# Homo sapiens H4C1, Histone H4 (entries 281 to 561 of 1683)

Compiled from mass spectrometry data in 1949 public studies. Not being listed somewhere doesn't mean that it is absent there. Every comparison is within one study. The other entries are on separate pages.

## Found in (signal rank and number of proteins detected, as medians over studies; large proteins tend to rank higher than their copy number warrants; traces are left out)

• dental plaque (microbial community with Homo sapiens) — #6 of 2500 (1 study)
• liver sinusoidal endothelial cells — #10 of 6800 (1 study)
• 3D bone model — #7 of 3300 (1 study)
• gingival crevicular fluid (Homo sapiens with microbial community) — #6 of 2500 (1 study)
• mammary xenograft tumor (Homo sapiens with Mus musculus) — #11 of 8100 (1 study)
• SCC-25 cells — #7 of 3300 (1 study)
• CA1 region of hippocampus — #9 of 5300 (1 study)
• 2102Ep cells — #7 of 3200 (1 study)
• embryonic stem cells — #10 of 7100 (6 studies, 1 to 52)
• 1321N1 cells — #13 of 11000 (1 study)
• patient-derived glioblastoma cells — #8 of 4100 (1 study)
• choroid plexus organoids — #10 of 6300 (1 study)
• umbilical cord blood — #6 of 2200 (1 study)
• HUVEC — #10 of 6000 (7 studies, 1 to 500)
• cortical neurons — #6 of 2200 (1 study)
• lung airway cells — #5 of 1500 (1 study)
• B cells — #7 of 2900 (3 studies, 2 to 82)
• HFFF-TERT fibroblasts (Homo sapiens with human cytomegalovirus) — #10 of 5800 (1 study)
• skin dermal-epidermal junction — #4 of 920 (1 study)
• ileum — #8 of 3500 (1 study)
• A673 cells — #10 of 5900 (2 studies, 6 to 15)
• RKO cells — #10 of 5200 (9 studies, middle half 2 to 14)
• adrenal gland — #11 of 6300 (3 studies, 1 to 12)
• HFF-1 cells — #10 of 4700 (4 studies, 1 to 25)
• lentoid bodies — #13 of 8700 (1 study)
• cardiac endothelial cells — #13 of 8400 (1 study)
• tonsil — #8 of 3600 (2 studies, 7 to 10)
• embryo — #5 of 1200 (1 study)
• transplanted colon organoids — #10 of 4700 (1 study)
• iPSC-derived skeletal muscle cells — #5 of 1200 (1 study)
• BT40 cells — #10 of 4600 (1 study)
• SK-BR-3 cells — #11 of 5600 (3 studies, 5 to 46)
• HL-60 cells — #10 of 4600 (6 studies, 1 to 27)
• skin mast cells — #8 of 2900 (1 study)
• PeTa cells — #9 of 3700 (1 study)
• pericytes — #12 of 6500 (1 study)
• monocyte-derived dendritic cells — #7 of 2100 (1 study)
• gastric tumor stroma — #6 of 1500 (1 study)
• SUM159PT cells — #12 of 5600 (6 studies, 1 to 57)
• SK-N-BE(2) cells — #12 of 6600 (2 studies, 2 to 23)
• H1944 cells — #8 of 2700 (1 study)
• olfactory mucosa — #9 of 3300 (1 study)
• ML-2 cells — #12 of 5800 (1 study)
• thyroid — #7 of 1900 (3 studies, 4 to 31)
• THP-1 macrophages — #9 of 3200 (11 studies, middle half 2 to 37)
• BLM cells — #14 of 7700 (1 study)
• MDA-MB-468 cells — #12 of 5600 (5 studies, 3 to 62)
• KCNR cells — #15 of 8700 (1 study)
• T47D cells — #10 of 4300 (8 studies, middle half 7 to 72)
• DLD-1 cells — #10 of 3800 (9 studies, middle half 3 to 15)
• kidney — #8 of 2700 (10 studies, middle half 3 to 51)
• white blood cells — #8 of 2100 (2 studies, 1 to 14)
• blood outgrowth endothelial cells — #15 of 8300 (1 study)
• iPSC-derived neural cells — #15 of 8300 (1 study)
• epidermal keratinocytes — #9 of 2900 (3 studies, 8 to 150)
• liver metastasis — #14 of 7000 (1 study)
• EA.hy926 cells — #15 of 7900 (2 studies, 1 to 29)
• K562 cells — #13 of 5900 (22 studies, middle half 1 to 130)
• paraganglioma — #10 of 3500 (1 study)
• dentate gyrus — #12 of 4900 (1 study)
• A549-ACE2 cells — #13 of 5700 (3 studies, 12 to 860)
• vestibular schwannoma — #4 of 530 (1 study)
• brainstem — #11 of 4000 (1 study)
• lung — #9 of 2600 (11 studies, middle half 4 to 21)
• H1299 cells — #15 of 7300 (3 studies, 1 to 19)
• HaCaT cells — #8 of 2300 (10 studies, middle half 2 to 110)
• WM239A cells — #15 of 7200 (1 study)
• articular chondrocytes — #12 of 4000 (2 studies, 8 to 15)
• craniopharyngioma — #11 of 3600 (1 study)
• infected red blood cells (Plasmodium falciparum with Homo sapiens) — #8 of 1900 (1 study)
• KM12SM cells — #15 of 6700 (1 study)
• TIG-3 cells — #15 of 6700 (1 study)
• perirhinal cortex — #13 of 4900 (1 study)
• intervertebral disc (Homo sapiens with Mycobacterium tuberculosis) — #7 of 1400 (1 study)
• low-grade serous ovarian carcinoma cell lines — #14 of 5500 (1 study)
• NCI-H1650 cells — #11 of 3300 (1 study)
• HBEC3-KT cells — #13 of 4600 (1 study)
• cardiac microtissue — #11 of 3300 (1 study)
• N/TERT-1 keratinocytes — #16 of 6900 (1 study)
• H1688 cells — #9 of 2200 (1 study)
• small airway — #10 of 2600 (1 study)
• high-grade glioma — #12 of 3500 (2 studies, 8 to 15)
• A1847 cells — #13 of 4400 (1 study)
• glioblastoma tumor — #11 of 3100 (1 study)
• cerebellum — #12 of 3700 (5 studies, 3 to 220)
• A549-ACE2 cells (Homo sapiens with Severe acute respiratory syndrome coronavirus 2) — #15 of 5700 (3 studies, 10 to 990)
• Ewing sarcoma cells — #17 of 7300 (1 study)
• breast lobules — #6 of 900 (1 study)
• lymph node — #9 of 2000 (1 study)
• proximal tubular epithelial cells — #16 of 6400 (1 study)
• maternal-fetal contact region — #7 of 1200 (1 study)
• SKOV3-IP1 cells — #16 of 6300 (1 study)
• honeycomb cyst airway — #12 of 3500 (1 study)
• skin tumor — #12 of 3500 (2 studies, 2 to 22)
• air-liquid interface bronchial epithelial cultures (Homo sapiens with Rhinovirus C) — #9 of 1900 (1 study)
• HEL92.1.7 cells — #16 of 5800 (1 study)
• RS4;11 cells — #16 of 5800 (1 study)
• middle temporal gyrus — #12 of 3200 (1 study)
• ME-1 cells — #16 of 5800 (1 study)
• blastocyst — #16 of 5800 (1 study)
• 22Rv1 cells — #15 of 5100 (9 studies, middle half 2 to 29)
• RPE1 cells — #12 of 3000 (6 studies, 5 to 160)
• DKFZ-BT66 cells — #16 of 5700 (1 study)
• SD-1 cells — #16 of 5700 (1 study)
• NCI-H1568 cells — #18 of 7200 (1 study)
• MDA-MB-231-LM2 cells — #16 of 5600 (1 study)
• adipose tissue mast cells — #12 of 3000 (1 study)
• MDA-MB-435 cells — #10 of 2000 (1 study)
• SNU-387 cells — #18 of 6300 (2 studies, 1 to 35)
• Ewing sarcoma xenograft tumors (Homo sapiens with Mus musculus) — #17 of 5600 (1 study)
• glioblastoma — #13 of 3200 (7 studies, 7 to 1200)
• U-937 cells — #16 of 4900 (7 studies, 1 to 240)
• sensorimotor cortex — #13 of 3200 (1 study)
• trigeminal ganglion — #11 of 2300 (1 study)
• chronic lymphocytic leukemia cells — #14 of 3600 (2 studies, 1 to 27)
• SK-MEL-239 cells — #16 of 4700 (1 study)
• PC-3 and PC-3M cells — #12 of 2600 (1 study)
• OCI-AML2 cells — #17 of 5200 (2 studies, 1 to 33)
• NB4 cells — #16 of 4900 (2 studies, 6 to 27)
• Calu-3 cells (Homo sapiens with Severe acute respiratory syndrome coronavirus 2) — #20 of 7400 (4 studies, 1 to 130)
• esophageal epithelium — #12 of 2500 (1 study)
• pancreas — #14 of 3600 (6 studies, 2 to 77)
• A549 cells (Homo sapiens with Influenza A virus) — #20 of 7100 (4 studies, 2 to 44)
• ileal surface epithelium — #8 of 1100 (1 study)
• pluripotent stem cell-derived neurons — #16 of 4100 (1 study)
• adipose-derived stem cells — #14 of 3100 (1 study)
• stratum corneum — #15 of 3500 (1 study)
• decidua — #11 of 1900 (1 study)
• vertebral bone marrow — #7 of 760 (1 study)
• neutrophils — #14 of 3100 (4 studies, 4 to 27)
• A431 cells — #20 of 6200 (4 studies, 4 to 500)
• monocyte-derived macrophages — #15 of 3400 (11 studies, middle half 8 to 120)
• SKM-1 cells — #20 of 6000 (1 study)
• EOL-1 cells — #20 of 5900 (1 study)
• SK-OV-3 cells — #16 of 3400 (6 studies, 5 to 300)
• colon goblet cells — #22 of 6800 (1 study)
• MAST109 cells — #25 of 8700 (1 study)
• pancreatic stroma — #12 of 2000 (1 study)
• HCT116 cells — #18 of 4700 (32 studies, middle half 11 to 48)
• anterior lens capsule — #20 of 5500 (1 study)
• KG-1a cells — #21 of 6000 (1 study)
• SET-2 cells — #21 of 5900 (1 study)
• skin organoid epidermis — #23 of 7100 (1 study)
• foreskin fibroblasts — #15 of 3000 (3 studies, 11 to 330)
• differentiated SH-SY5Y cells — #10 of 1300 (1 study)
• KBM-7 cells — #24 of 7500 (1 study)
• LS174T cells — #19 of 4700 (2 studies, 3 to 35)
• urinary bladder — #16 of 3100 (2 studies, 15 to 16)
• NT2 cells — #22 of 6100 (2 studies, 1 to 43)
• myocardium — #15 of 2800 (1 study)
• memory T cells — #21 of 5500 (1 study)
• THP-1 macrophages (Homo sapiens with Vaccinia virus) — #24 of 7200 (1 study)
• colorectal tumor — #18 of 4000 (5 studies, 4 to 190)
• Panc 10.05 cells — #21 of 5500 (1 study)
• ovarian carcinoma — #19 of 4400 (1 study)
• pancreatic neuroendocrine neoplasm — #24 of 7000 (1 study)
• subcutaneous adipose tissue — #16 of 3100 (4 studies, 5 to 310)
• cervical squamous cell carcinoma cells — #23 of 6300 (1 study)
• trophectoderm stem cells — #16 of 3000 (1 study)
• intracranial artery — #6 of 420 (1 study)
• HFE cells — #12 of 1700 (1 study)
• dermis — #14 of 2300 (3 studies, 3 to 180)
• triple-negative breast cancer cells — #14 of 2300 (1 study)
• skeletal muscle organoids — #9 of 920 (1 study)
• CHP-212 cells — #13 of 1900 (1 study)
• pericytes (Homo sapiens with Human immunodeficiency virus 1 with Severe acute respiratory syndrome coronavirus 2) — #24 of 6500 (1 study)
• low-density neutrophils — #17 of 3200 (1 study)
• placenta — #12 of 1600 (3 studies, 6 to 180)
• BT-474 cells — #23 of 5800 (4 studies, 1 to 320)
• endometrium — #19 of 4000 (1 study)
• leukocytes — #9 of 880 (1 study)
• A549 cells — #24 of 6200 (30 studies, middle half 9 to 78)
• HGEK-16 gingival keratinocytes — #17 of 3100 (1 study)
• umbilical vein endothelial cells — #20 of 4100 (6 studies, 2 to 460)
• skin-derived mast cells — #20 of 4100 (1 study)
• MO3.13 cells — #14 of 1800 (4 studies, 10 to 270)
• JJN-3 cells — #29 of 8400 (1 study)
• oral squamous cell carcinoma tissue — #13 of 1700 (1 study)
• pancreatic ductal adenocarcinoma cells — #12 of 1400 (1 study)
• anus — #16 of 2600 (1 study)
• myotubes — #16 of 2500 (3 studies, 10 to 47)
• cardiac fibroblasts — #18 of 3200 (2 studies, 16 to 20)
• MCF7 cells — #20 of 4100 (36 studies, middle half 7 to 80)
• H226 cells — #18 of 3100 (1 study)
• alveoli — #12 of 1400 (1 study)
• iPSC-derived midbrain dopaminergic neurons — #26 of 6800 (2 studies, 2 to 51)
• placenta barrier model — #27 of 7000 (1 study)
• pericytes (Homo sapiens with Severe acute respiratory syndrome coronavirus 2) — #26 of 6500 (1 study)
• HFF-1 cells (Homo sapiens with Human betaherpesvirus 5) — #23 of 5100 (1 study)
• lymphoma cell lines — #31 of 9100 (1 study)
• WPMY-1 cells — #18 of 3100 (1 study)
• MDA-MB-231 cells — #21 of 4100 (39 studies, middle half 4 to 76)
• HEK293 Flp-In cells — #30 of 8400 (1 study)
• HFF-1 cells (Homo sapiens with Monkeypox virus) — #18 of 3000 (1 study)
• HFE145 cells — #16 of 2400 (1 study)
• Kasumi-1 cells — #22 of 4500 (3 studies, 1 to 620)
• intrahepatic cholangiocarcinoma cell lines — #17 of 2700 (1 study)
• breast cell lines — #16 of 2300 (1 study)
• neural stem cell spheroids — #17 of 2600 (1 study)
• aortic smooth muscle cells — #24 of 5300 (1 study)
• iPSC-derived astrocytes (Homo sapiens with JC polyomavirus) — #29 of 7600 (1 study)
• right atrial appendage — #21 of 3900 (1 study)
• small intestine epithelium — #10 of 890 (1 study)
• epithelium overlying fibroblastic foci — #17 of 2500 (1 study)
• LM3 cells — #25 of 5300 (1 study)
• KGN cells — #22 of 4100 (3 studies, 16 to 26)
• imBMEP-A cells — #21 of 3500 (1 study)
• brain — #22 of 3800 (7 studies, 3 to 150)
• appendix — #16 of 2000 (1 study)
• skin fibroblasts — #23 of 4100 (9 studies, middle half 16 to 140)
• PLB-985 cells — #28 of 5900 (1 study)
• NCI-H1975 cells — #27 of 5500 (2 studies, 8 to 46)
• BxPC-3 cells — #20 of 2800 (4 studies, 5 to 80)
• PL-21 cells — #28 of 5700 (1 study)
• A431/CCKBR cells — #22 of 3500 (1 study)
• MUTZ-3 cells — #24 of 4200 (1 study)
• UM-UC-3 cells — #24 of 4100 (2 studies, 8 to 40)
• KG-1 cells — #29 of 6000 (1 study)
• granulosa cells — #24 of 4000 (4 studies, 2 to 130)
• osteosarcoma cells — #32 of 7100 (1 study)
• esophagus — #20 of 2800 (6 studies, 3 to 190)
• iPSC-derived myoblasts — #29 of 5700 (1 study)
• OVCAR-8 cells — #30 of 6000 (3 studies, 2 to 67)
• SNU-C5 cells (Homo sapiens with Escherichia coli) — #37 of 9100 (1 study)
• UT-7 cells — #30 of 5900 (1 study)
• CD34+ hematopoietic stem/progenitor cells — #33 of 7000 (1 study)
• liver — #27 of 4700 (21 studies, middle half 9 to 130)
• femoral artery — #24 of 3600 (1 study)
• prostate — #20 of 2500 (5 studies, 3 to 170)
• temporal artery — #26 of 4200 (1 study)
• valve interstitial cells — #35 of 7600 (1 study)
• A549 cells (Homo sapiens with Human adenovirus C serotype 5) — #31 of 5600 (1 study)
• U2OS cells — #29 of 4800 (20 studies, middle half 7 to 80)
• BJ-5ta cells — #34 of 6400 (1 study)
• primary hepatocytes — #30 of 4900 (3 studies, 6 to 720)
• giant cell tumor of bone cells — #36 of 7000 (1 study)
• SW480 and SW620 cells — #26 of 3700 (1 study)
• endometrial organoids — #14 of 1100 (1 study)
• intestinal epithelial cell monolayers — #32 of 5500 (1 study)
• pancreatic tumor stroma — #19 of 1900 (1 study)
• U251 cells — #32 of 5400 (3 studies, 1 to 38)
• AC16 cells — #35 of 6500 (2 studies, 3 to 67)
• C-28/I2 cells — #27 of 3800 (1 study)
• pancreatic islets — #30 of 4700 (3 studies, 4 to 36)
• Mono-Mac-6 cells — #34 of 6000 (1 study)
• intestine — #22 of 2400 (2 studies, 2 to 41)
• drain fluid — #17 of 1500 (1 study)
• NB1 cells — #40 of 8300 (2 studies, 1 to 80)
• iPSC-derived neuronal cells — #39 of 7600 (1 study)
• KM12C cells — #37 of 6800 (1 study)
• MM6 cells — #35 of 5900 (1 study)
• dermal lymphatic endothelial cells — #31 of 4600 (1 study)
• fibroblasts (Homo sapiens with Murine respirovirus) — #39 of 7300 (1 study)
• OCI-AML5 cells — #35 of 5900 (1 study)
• NUGC-4 cells — #22 of 2300 (1 study)
• nasal epithelium ALI culture (Homo sapiens with Severe acute respiratory syndrome coronavirus 2) — #30 of 4300 (1 study)
• 3D intestinal model — #15 of 1100 (1 study)
• RPTEC/TERT1 cells — #26 of 3300 (2 studies, 26 to 27)
• SEM cells — #42 of 8100 (1 study)
• jejunum — #6 of 160 (1 study)
• HMEC-1 cells — #27 of 3300 (1 study)
• Mast97 cells — #44 of 8700 (1 study)
• entorhinal cortex — #33 of 4800 (1 study)
• amnion — #22 of 2100 (1 study)
• PANC-1 cells — #30 of 3800 (10 studies, middle half 12 to 87)
• epidermis of skin equivalent — #29 of 3700 (1 study)
• iPSC-derived microglia — #34 of 4800 (4 studies, 2 to 510)
• Caco-2 cells (Homo sapiens with Severe acute respiratory syndrome coronavirus 2) — #34 of 5100 (4 studies, 4 to 73)
• surgical drain fluid — #20 of 1700 (1 study)
• HGEK-16 gingival keratinocytes (Homo sapiens with Aggregatibacter aphrophilus) — #28 of 3300 (1 study)
• nasal epithelium ALI culture — #32 of 4300 (1 study)
• hepatic stellate cells — #40 of 6400 (1 study)
• skin — #21 of 1800 (17 studies, middle half 9 to 120)
• fibroblastic foci — #22 of 2000 (2 studies, 6 to 39)
• ARPE-19 cells — #41 of 6600 (2 studies, 7 to 75)
• MOLT-4 cells — #38 of 5600 (2 studies, 1 to 75)
• HCC38 cells — #16 of 960 (1 study)
• MEL202 R625G-DEG cells — #46 of 7900 (1 study)
• astrocytes (Homo sapiens with Human immunodeficiency virus 1 with Severe acute respiratory syndrome coronavirus 2) — #39 of 5600 (1 study)
• N/TERT keratinocytes — #36 of 4700 (1 study)
• nasal mucosa — #26 of 2400 (2 studies, 25 to 27)